Equus caballus ENPP5 (Ectonucleotide pyrophosphatase/phosphodiesterase family member 5)

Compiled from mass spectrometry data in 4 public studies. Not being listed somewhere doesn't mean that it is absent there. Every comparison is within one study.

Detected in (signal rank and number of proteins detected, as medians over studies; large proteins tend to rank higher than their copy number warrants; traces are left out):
- blood serum  no. 4 of 23 (1 study)
- left ventricle  no. 700 of 2700 (1 study)
- left atrium  no. 820 of 3100 (1 study)
- right atrium  no. 1100 of 3000 (1 study)
- myofibroblasts  no. 2100 of 3200 (1 study)
- superficial digital flexor tendon  no. 2900 of 4600 (1 study)